# Phospholipids and oxidized phospholipids in human BT-549 breast cancer cells (non-targeting siRNA, vehicle) (1 to 275 of 551)

BT-549 is a triple-negative human breast carcinoma line. These cells were given a non-targeting control siRNA and, three days later, the methanol vehicle for 8 hours, as the baseline for a study of alpha-eleostearic acid and ferroptosis. Phospholipids and their oxygenated forms were measured by normal-phase LC-MS in negative ion mode.

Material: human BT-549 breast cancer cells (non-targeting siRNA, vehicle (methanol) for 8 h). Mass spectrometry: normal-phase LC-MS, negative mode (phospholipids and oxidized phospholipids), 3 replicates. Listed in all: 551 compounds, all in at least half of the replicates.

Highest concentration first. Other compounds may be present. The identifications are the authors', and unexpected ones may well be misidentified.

PC 34:1; PC 36:2; PC 32:1; PC 32:0; PC 36:1; PC 34:2; PE 36:2; PC 38:4; PC 30:0; PS 36:1; PC 38:5; PE 38:4; PC 36:3; PE 34:1; PC 38:3; PI 38:4; PC 36:4; PE 36:1; PE 38:5; PC 40:6; PC 38:2; PC 40:7; PI 38:3.
PI 36:2; PS 34:1; PE 38:3; PE P-38:4; PE P-38:5; PC 40:5; PC 38:6; PE 40:6; PI 34:1; PS 36:2; PC 32:2; PI 36:1; PS 38:3; PS 38:4; PS 40:6; PE 40:7; PE 34:2; PE P-36:4; PI 38:5; PE P-40:6; PE 40:5; PC P-34:0 or PC O-34:1; PC 40:4.
PE 36:3; PE P-40:5; PC 30:1; PC 34:3; PC P-38:4 or PC O-38:5; PI 34:2; PE P-38:6; PE P-40:4; PS 38:2; PE P-40:7; PE 38:6; PE 38:2; PE 40:4; PC 36:5; PI 38:2; PI 40:6; PS 40:4; PS 40:5; PE 36:4; PE 32:1; PS 34:0; PI 40:5; PC P-36:1.
PC 40:3; PC P-38:5 or PC O-38:6; PC P-38:3 or PC O-38:4; PC 42:7; PC P-34:1 or PC O-34:2; PC 42:6; PC P-36:3 or PC O-36:4; CL 70:4; PE O-34:2; PC 40:2; PI 36:3; PC P-36:4 or PC O-36:5; PC P-36:2 or PC O-36:3; PS 38:5; PC 42:2; PE P-36:2; PC P-32:0 or PC O-32:1; PI 40:4; PC 42:5; PE O-36:4; PC P-40:6; CL 68:4; PE 40:3.
CL 70:5; PC 42:1; PC P-40:5 or PC O-40:6; PE P-42:6; PS 38:1; CL 72:5; PC 44:2; PS 40:3; CL 72:4; PS 40:7; BMP 40:7; PC 40:8; PC 40:1; PS 32:0; PC 42:4; PC P-40:4 or PC O-40:5; PI 40:7; PC 38:7; CL 70:3; PC P-36:0 or PC O-36:1; PC 36:4;O2; PC 34:4; PS 34:2.
PC O-32:0; PE P-36:1; PC P-40:3 or PC O-40:4; PS 40:2; PS 36:3; PE 36:5; PC 42:3; CL 72:6; BMP 44:12; PS 36:4; PI 36:4; PC P-38:2 or PC O-38:3; CL 68:3; PE O-42:6; PE 40:2; PE P-36:5; PE 32:0; PC 44:7; PC 32:3; PS 32:1; PC 44:5; PC P-38:0 or PC O-38:1; PC P-38:6 or PC O-38:7.
PI 38:6; PE P-42:7; PC 44:6; PE P-38:2; PC 44:1; PE 34:3; PC 44:3; PC O-42:6; PC 38:4;O2; PI 40:3; PC 44:4; PC P-38:1 or PC O-38:2; PC O-42:5; PS 40:1; PC 38:5;O2; CL 68:5; BMP 36:2; CL 70:6; PE 42:4; PG 34:1; PC 36:6; PC P-32:1; CL 72:3.
PC 46:5; PE P-42:4; PC P-40:0 or PC O-40:1; PC O-30:0; PC O-42:4; PE 38:1; CL 72:7; PI 34:0; PS 38:6; PE 32:2; PE 42:1; PS 42:2; PC P-30:0 or PC O-30:1; CL 66:4; PC P-40:2 or PC O-40:3; CL 74:6; PC P-40:7; PS 42:5; PE 30:0; PC P-40:1 or PC O-40:2; PE P-38:1; CL 74:7; PE 40:8.
PC 42:0; PC O-42:7; PC 46:6; PE 38:7; PC 46:7; PG 36:1; PE 42:8; PI 34:3; BMP 44:11; CL 66:3; PS 42:7; PC P-34:2 or PC O-34:3; PE 40:1; PG 36:2; PC 46:4; PS 42:9; PS 42:1; PC 44:8; CL 74:8; PC 40:5;O2; CL 68:2; PE 36:2;O; PS 42:4.
PC 44:9; CL 70:2; PC O-44:5; PC O-28:0; CL 74:5; PE 40:6;O2; PC P-36:5 or PC O-36:6; PC O-44:6; PC O-42:2; PI 42:6; CL 72:8; PC O-42:3; CL 70:7; PS 42:8; PE 42:10; PG 34:2; PE 42:9; CL 74:9; PE 38:4;O; PC 36:3;O2; BMP 42:8; PC 46:8; PC 46:3.
PE 30:1; BMP 40:8; PC 34:5; BMP 36:3; PE 36:6; PI 42:7; PC 40:7;O2; PC 32:3;O2; PE 38:5;O; PI 40:2; CL 66:2; PE 34:4; PC 38:2;O; PI 36:5; PE 34:2;O; PC 40:6;O; CL 68:6; PC O-38:0; BMP 38:6; PS 34:3; PC O-44:4; PE 36:3;O; BMP 42:9.
CL 64:3; BMP 38:3; BMP 38:5; PC 42:7;O2; BMP 42:10; PC 46:9; CL 76:9; BMP 34:2; PC O-44:7; BMP 38:4; PI 42:5; CL 66:5; PS 44:2; CL 76:8; PS 44:6; PS 44:5; PS 44:4; PE 40:5;O; PE 40:6;O; PS 40:8; BMP 34:1; BMP 44:10.

Phosphatidylcholines dominate, led by PC 34:1 and PC 36:2, followed by PE, PS and PI species typical of mammalian membranes. Ether-linked PE species such as PE P-38:4 and PE P-38:5 are well represented. Oxygenated phospholipids, cardiolipins and bis(monoacylglycero)phosphates rank low.